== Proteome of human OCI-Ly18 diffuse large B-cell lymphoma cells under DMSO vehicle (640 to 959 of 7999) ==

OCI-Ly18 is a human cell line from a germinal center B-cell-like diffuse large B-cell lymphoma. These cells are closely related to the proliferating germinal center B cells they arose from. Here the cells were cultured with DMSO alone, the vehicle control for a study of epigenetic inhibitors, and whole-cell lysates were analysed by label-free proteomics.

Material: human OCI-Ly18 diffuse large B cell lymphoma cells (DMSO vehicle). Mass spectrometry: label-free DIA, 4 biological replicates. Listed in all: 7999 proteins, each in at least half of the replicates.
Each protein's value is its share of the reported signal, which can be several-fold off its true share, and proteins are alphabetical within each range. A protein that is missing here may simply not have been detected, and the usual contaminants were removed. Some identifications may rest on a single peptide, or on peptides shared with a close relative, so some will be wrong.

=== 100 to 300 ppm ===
Gene,Name
ABCB7,"Iron-sulfur clusters transporter ABCB7, mitochondrial"
ACACA,Acetyl-CoA carboxylase 1
ACAT1,"Acetyl-CoA acetyltransferase, mitochondrial"
ACTL6A,Actin-like protein 6A
ACTR1A/ACTR1B,Alpha-centractin
ACTR3/ACTR3B,Actin-related protein 3
ADAR,Double-stranded RNA-specific adenosine deaminase
AFG3L2,Mitochondrial inner membrane m-AAA protease component AFG3L2
AIFM1,"Apoptosis-inducing factor 1, mitochondrial"
AIMP2,Aminoacyl tRNA synthase complex-interacting multifunctional protein 2
AK2,"Adenylate kinase 2, mitochondrial"
ALDH18A1,Delta-1-pyrroline-5-carboxylate synthase
ALDH5A1,"Succinate-semialdehyde dehydrogenase, mitochondrial"
ALDH9A1,4-trimethylaminobutyraldehyde dehydrogenase
ANP32E,Acidic leucine-rich nuclear phosphoprotein 32 family member E
ANXA7,Annexin A7
AP1B1,AP-1 complex subunit beta-1
AP1G1,AP-1 complex subunit gamma-1
AP2B1/AP1B1,AP-2 complex subunit beta
AP3S1,AP-3 complex subunit sigma-1
API5,Apoptosis inhibitor 5
APRT,Adenine phosphoribosyltransferase
ARF4,ADP-ribosylation factor 4
ARL8B/ARL8A,ADP-ribosylation factor-like protein 8B
ARPC1B,Actin-related protein 2/3 complex subunit 1B
ARPC2,Actin-related protein 2/3 complex subunit 2
ARPC3,Actin-related protein 2/3 complex subunit 3
ARPC4,Actin-related protein 2/3 complex subunit 4
ASF1B/ASF1A,Histone chaperone ASF1B
ATAD3A/ATAD3B,ATPase family AAA domain-containing protein 3A
ATP1B3,Sodium/potassium-transporting ATPase subunit beta-3
ATP2A2,Sarcoplasmic/endoplasmic reticulum calcium ATPase 2
ATP5IF1,"ATPase inhibitor, mitochondrial"
ATP5MK,"ATP synthase F(0) complex subunit k, mitochondrial"
BAG2,BAG family molecular chaperone regulator 2
BAX,Apoptosis regulator BAX
BLMH,Bleomycin hydrolase
BSG,Basigin
BTF3,Transcription factor BTF3
BTK,Tyrosine-protein kinase BTK
BYSL,Bystin
C8orf33,UPF0488 protein C8orf33
CAP1,Adenylyl cyclase-associated protein 1
CAPN1,Calpain-1 catalytic subunit
CAPRIN1,Caprin-1
CARD11,Caspase recruitment domain-containing protein 11
CARS1,"Cysteine--tRNA ligase, cytoplasmic"
CBX1,Chromobox protein homolog 1
CDK1,Cyclin-dependent kinase 1
CELF1,CUGBP Elav-like family member 1
CEP43,Centrosomal protein 43
CHAMP1,Chromosome alignment-maintaining phosphoprotein 1
CHCHD2/CHCHD2P9,Coiled-coil-helix-coiled-coil-helix domain-containing protein 2
CHD1L,Chromodomain-helicase-DNA-binding protein 1-like
CHORDC1,Cysteine and histidine-rich domain-containing protein 1
CHTOP,Chromatin target of PRMT1 protein
CIAPIN1,Anamorsin
CLIC1,Chloride intracellular channel protein 1
COPA,Coatomer subunit alpha
COPB1,Coatomer subunit beta
CORO1C,Coronin-1C
CSE1L,Exportin-2
CTPS1/CTPS2,CTP synthase 1
CTR9,RNA polymerase-associated protein CTR9 homolog
CYC1,"Cytochrome c1, heme protein, mitochondrial"
CYFIP2,Cytoplasmic FMR1-interacting protein 2
DAZAP1,DAZ-associated protein 1
DCXR,L-xylulose reductase
DDB1,DNA damage-binding protein 1
DDX1,ATP-dependent RNA helicase DDX1
DDX18,ATP-dependent RNA helicase DDX18
DDX19A/DDX19B,ATP-dependent RNA helicase DDX19A
DDX42,ATP-dependent RNA helicase DDX42
DDX46,Probable ATP-dependent RNA helicase DDX46
DDX6,Probable ATP-dependent RNA helicase DDX6
DHFR/DHFR2,Dihydrofolate reductase
DHX15,ATP-dependent RNA helicase DHX15
DIMT1,Dimethyladenosine transferase
DKC1,H/ACA ribonucleoprotein complex subunit DKC1
DLAT,"Dihydrolipoyllysine-residue acetyltransferase component of pyruvate dehydrogenase complex, mitochondrial"
DLD,"Dihydrolipoyl dehydrogenase, mitochondrial"
DNMT1,DNA (cytosine-5)-methyltransferase 1
DTYMK,Thymidylate kinase
EBF1,Transcription factor COE1
EDF1,Endothelial differentiation-related factor 1
EIF1AX/EIF1AY,"Eukaryotic translation initiation factor 1A, X-chromosomal"
EIF2S1,Eukaryotic translation initiation factor 2 subunit 1
EIF3A,Eukaryotic translation initiation factor 3 subunit A
EIF3C/EIF3CL,Eukaryotic translation initiation factor 3 subunit C
EIF3J,Eukaryotic translation initiation factor 3 subunit J
EIF4E,Eukaryotic translation initiation factor 4E
EIF5B,Eukaryotic translation initiation factor 5B
EIF6,Eukaryotic translation initiation factor 6
ELOC,Elongin-C
EPB41L2,Band 4.1-like protein 2
EWSR1,RNA-binding protein EWS
F13A1,Coagulation factor XIII A chain
FAF1,FAS-associated factor 1
FCRLA,Fc receptor-like A
FDXR,"NADPH:adrenodoxin oxidoreductase, mitochondrial"
FUS,RNA-binding protein FUS
FXR1,RNA-binding protein FXR1
GABARAPL2,Gamma-aminobutyric acid receptor-associated protein-like 2
GATM,"Glycine amidinotransferase, mitochondrial"
GLS,"Glutaminase kidney isoform, mitochondrial"
GNAS/GNAI2/GNAI3/…,Guanine nucleotide-binding protein G(s) subunit alpha isoforms short
GNE,Bifunctional UDP-N-acetylglucosamine 2-epimerase/N-acetylmannosamine kinase
GRB2,Growth factor receptor-bound protein 2
GRHPR,Glyoxylate reductase/hydroxypyruvate reductase
GSS,Glutathione synthetase
GSTK1,Glutathione S-transferase kappa 1
GTF2F2,General transcription factor IIF subunit 2
GTF2I,General transcription factor II-I
HADHA,"Trifunctional enzyme subunit alpha, mitochondrial"
HADHB,"Trifunctional enzyme subunit beta, mitochondrial"
HCFC1,Host cell factor 1
HDAC1/HDAC2,Histone deacetylase 1
HDHD2,Haloacid dehalogenase-like hydrolase domain-containing protein 2
HELLS,Lymphoid-specific helicase
HLA-C,"HLA class I histocompatibility antigen, C alpha chain"
HMGB3,High mobility group protein B3
HMOX2,Heme oxygenase 2
HNRNPDL,Heterogeneous nuclear ribonucleoprotein D-like
HNRNPUL1,Heterogeneous nuclear ribonucleoprotein U-like protein 1
HSD17B10,3-hydroxyacyl-CoA dehydrogenase type-2
HYPK,Huntingtin-interacting protein K
IDH1,Isocitrate dehydrogenase [NADP] cytoplasmic
IGF2R,Cation-independent mannose-6-phosphate receptor
IQGAP1,Ras GTPase-activating-like protein IQGAP1
JAGN1,Protein jagunal homolog 1
JPT1,Jupiter microtubule associated homolog 1
KARS1,Lysine--tRNA ligase
KIAA2013,Uncharacterized protein KIAA2013
KIF5B/KIF5C/KIF5A,Kinesin-1 heavy chain
LAMP1,Lysosome-associated membrane glycoprotein 1
LAMP2,Lysosome-associated membrane glycoprotein 2
LAP3,Cytosol aminopeptidase
LARS1,"Leucine--tRNA ligase, cytoplasmic"
LASP1,LIM and SH3 domain protein 1
LTA4H,Leukotriene A-4 hydrolase
MAD2L1,Mitotic spindle assembly checkpoint protein MAD2A
MANF,Mesencephalic astrocyte-derived neurotrophic factor
MAP2K3/MAP2K6,Dual specificity mitogen-activated protein kinase kinase 3
MAPRE2,Microtubule-associated protein RP/EB family member 2
MARS1,"Methionine--tRNA ligase, cytoplasmic"
MAX,Protein max
MKI67,Proliferation marker protein Ki-67
MS4A1,B-lymphocyte antigen CD20
MSH6,DNA mismatch repair protein Msh6
MTCH2,Mitochondrial carrier homolog 2
MYBBP1A,Myb-binding protein 1A
MYCBP2,E3 ubiquitin-protein ligase MYCBP2
MYDGF,Myeloid-derived growth factor
MYH10,Myosin-10
MYL4,Myosin light chain 4
NAA15/NAA16,"N-alpha-acetyltransferase 15, NatA auxiliary subunit"
NAT10,RNA cytidine acetyltransferase
NDUFA10,"NADH dehydrogenase [ubiquinone] 1 alpha subcomplex subunit 10, mitochondrial"
NDUFA6,NADH dehydrogenase [ubiquinone] 1 alpha subcomplex subunit 6
NDUFS7,"NADH dehydrogenase [ubiquinone] iron-sulfur protein 7, mitochondrial"
NFKB1,Nuclear factor NF-kappa-B p105 subunit
NMT1,Glycylpeptide N-tetradecanoyltransferase 1
NNT,"NAD(P) transhydrogenase, mitochondrial"
NPEPPS,Puromycin-sensitive aminopeptidase
NPM3,Nucleoplasmin-3
NSFL1C,NSFL1 cofactor p47
NUP93,Nuclear pore complex protein Nup93
NXF1,Nuclear RNA export factor 1
OTUB1,Ubiquitin thioesterase OTUB1
PAK2/PAK1/PAK3,Serine/threonine-protein kinase PAK 2
PALM2AKAP2,PALM2-AKAP2 fusion protein
PCNP,PEST proteolytic signal-containing nuclear protein
PDCD4,Programmed cell death protein 4
PDCD6IP,Programmed cell death 6-interacting protein
PDGFD,Platelet-derived growth factor D
PDHA1/PDHA2,"Pyruvate dehydrogenase E1 component subunit alpha, somatic form, mitochondrial"
PEG10,Retrotransposon-derived protein PEG10
PFAS,Phosphoribosylformylglycinamidine synthase
PFDN2,Prefoldin subunit 2
PFKL,"ATP-dependent 6-phosphofructokinase, liver type"
PFKM,"ATP-dependent 6-phosphofructokinase, muscle type"
PGAM5,"Serine/threonine-protein phosphatase PGAM5, mitochondrial"
PHF5A,PHD finger-like domain-containing protein 5A
PITPNA,Phosphatidylinositol transfer protein alpha isoform
PLCG2,"1-phosphatidylinositol 4,5-bisphosphate phosphodiesterase gamma-2"
PLEC/RPS10/RPS10P5,Plectin
PNP,Purine nucleoside phosphorylase
POLB,DNA polymerase beta
POLE3,DNA polymerase epsilon subunit 3
POLR2E,"DNA-directed RNA polymerases I, II, and III subunit RPABC1"
PPID,Peptidyl-prolyl cis-trans isomerase D
PPM1G,Protein phosphatase 1G
PPP1CB,Serine/threonine-protein phosphatase PP1-beta catalytic subunit
PREP,Prolyl endopeptidase
PRMT5,Protein arginine N-methyltransferase 5
PRPF31,U4/U6 small nuclear ribonucleoprotein Prp31
PRPSAP2/PRPSAP1,Phosphoribosyl pyrophosphate synthase-associated protein 2
PRRC2A,Protein PRRC2A
PSMB2,Proteasome subunit beta type-2
PSMB3,Proteasome subunit beta type-3
PSMB5,Proteasome subunit beta type-5
PSMB6,Proteasome subunit beta type-6
PSMB8,Proteasome subunit beta type-8
PSMC2,26S proteasome regulatory subunit 7
PSMC3,26S proteasome regulatory subunit 6A
PSMC4,26S proteasome regulatory subunit 6B
PSMC5,26S proteasome regulatory subunit 8
PSMC6,26S proteasome regulatory subunit 10B
PSMD1,26S proteasome non-ATPase regulatory subunit 1
PSMD12,26S proteasome non-ATPase regulatory subunit 12
PSMD13,26S proteasome non-ATPase regulatory subunit 13
PSMD4,26S proteasome non-ATPase regulatory subunit 4
PSMD6,26S proteasome non-ATPase regulatory subunit 6
PSMD8,26S proteasome non-ATPase regulatory subunit 8
PSPC1,Paraspeckle component 1
PTPA,Serine/threonine-protein phosphatase 2A activator
PTPRC,Receptor-type tyrosine-protein phosphatase C
PYM1,Partner of Y14 and mago
QARS1,Glutamine--tRNA ligase
RAC2/RAC1,Ras-related C3 botulinum toxin substrate 2
RAE1,mRNA export factor RAE1
RANBP2,E3 SUMO-protein ligase RanBP2
RANGAP1,Ran GTPase-activating protein 1
RARS1,"Arginine--tRNA ligase, cytoplasmic"
RBM3,RNA-binding protein 3
RBM39,RNA-binding protein 39
RBM4/RBM4B,RNA-binding protein 4
RCC1,Regulator of chromosome condensation
RCSD1,CapZ-interacting protein
RECQL,ATP-dependent DNA helicase Q1
RFC2,Replication factor C subunit 2
RNASEH2B,Ribonuclease H2 subunit B
RPF1,Ribosome production factor 1
RPL38,Large ribosomal subunit protein eL38
RPS12,Small ribosomal subunit protein eS12
RRM1,Ribonucleoside-diphosphate reductase large subunit
RRM2,Ribonucleoside-diphosphate reductase subunit M2
RTRAF,"RNA transcription, translation and transport factor protein"
SAFB,Scaffold attachment factor B1
SAR1A/SAR1B,Small COPII coat GTPase SAR1A
SDHA,"Succinate dehydrogenase [ubiquinone] flavoprotein subunit, mitochondrial"
SEPTIN11/SEPTIN8/SEPTIN6,Septin-11
SEPTIN2,Septin-2
SERF2,Small EDRK-rich factor 2
SF3A1,Splicing factor 3A subunit 1
SF3A2,Splicing factor 3A subunit 2
SF3A3,Splicing factor 3A subunit 3
SF3B1,Splicing factor 3B subunit 1
SF3B3,Splicing factor 3B subunit 3
SF3B6,Splicing factor 3B subunit 6
SKP1,S-phase kinase-associated protein 1
SLC25A11,Mitochondrial 2-oxoglutarate/malate carrier protein
SLC3A2,Amino acid transporter heavy chain SLC3A2
SMARCA4/SMARCA2,SWI/SNF-related matrix-associated actin-dependent regulator of chromatin subfamily A member 4
SMARCA5,SWI/SNF-related matrix-associated actin-dependent regulator of chromatin subfamily A member 5
SMC1A,Structural maintenance of chromosomes protein 1A
SMC2,Structural maintenance of chromosomes protein 2
SMC3,Structural maintenance of chromosomes protein 3
SNRPA1,U2 small nuclear ribonucleoprotein A'
SNRPF,Small nuclear ribonucleoprotein F
SNU13,NHP2-like protein 1
SNX12,Sorting nexin-12
SORD,Sorbitol dehydrogenase
SRPRA,Signal recognition particle receptor subunit alpha
SRRM1,Serine/arginine repetitive matrix protein 1
SRRT,Serrate RNA effector molecule homolog
SRSF10,Serine/arginine-rich splicing factor 10
SRSF5,Serine/arginine-rich splicing factor 5
SRSF9,Serine/arginine-rich splicing factor 9
SSB,Lupus La protein
STOML2,"Stomatin-like protein 2, mitochondrial"
STRN3,Striatin-3
STX12,Syntaxin-12
SUCLG1,"Succinate--CoA ligase [ADP/GDP-forming] subunit alpha, mitochondrial"
SYNRG,Synergin gamma
TARS1,"Threonine--tRNA ligase 1, cytoplasmic"
TBC1D9B,TBC1 domain family member 9B
TBRG4,FAST kinase domain-containing protein 4
TCOF1,Treacle protein
TFRC,Transferrin receptor protein 1
TIAL1/TIA1,Nucleolysin TIAR
TMED10,Transmembrane emp24 domain-containing protein 10
TMEM109,Voltage-gated monoatomic cation channel TMEM109
TMX1,Thioredoxin-related transmembrane protein 1
TNPO1,Transportin-1
TOMM40,Mitochondrial import receptor subunit TOM40 homolog
TOMM70,Mitochondrial import receptor subunit TOM70
TRA2A,Transformer-2 protein homolog alpha
TRIR,Telomerase RNA component interacting RNase
TTC1,Tetratricopeptide repeat protein 1
TTLL12,Tubulin--tyrosine ligase-like protein 12
TUT4,Terminal uridylyltransferase 4
TXNDC17,Thioredoxin domain-containing protein 17
UBA2,SUMO-activating enzyme subunit 2
UBAP2L,Ubiquitin-associated protein 2-like
UBE2D3,Ubiquitin-conjugating enzyme E2 D3
UBE2I,SUMO-conjugating enzyme UBC9
UBE2M,NEDD8-conjugating enzyme Ubc12
UBL5,Ubiquitin-like protein 5
UBQLN1,Ubiquilin-1
UGP2,UTP--glucose-1-phosphate uridylyltransferase
UHRF1,E3 ubiquitin-protein ligase UHRF1
UMPS,Uridine 5'-monophosphate synthase
UPF1,Regulator of nonsense transcripts 1
UQCRB,Cytochrome b-c1 complex subunit 7
UQCRQ,Cytochrome b-c1 complex subunit 8
USP16,Ubiquitin carboxyl-terminal hydrolase 16
USP5,Ubiquitin carboxyl-terminal hydrolase 5
UTP20,Small subunit processome component 20 homolog
VAMP8,Vesicle-associated membrane protein 8
VARS1,Valine--tRNA ligase
VAT1,Synaptic vesicle membrane protein VAT-1 homolog
VBP1,Prefoldin subunit 3
VDAC3,Non-selective voltage-gated ion channel VDAC3
VRK1,Serine/threonine-protein kinase VRK1
XPO5,Exportin-5
YBX1,Y-box-binding protein 1
YY1/ZFP42,Transcriptional repressor protein YY1
ZC3H15,Zinc finger CCCH domain-containing protein 15
ZNF207,BUB3-interacting and GLEBS motif-containing protein ZNF207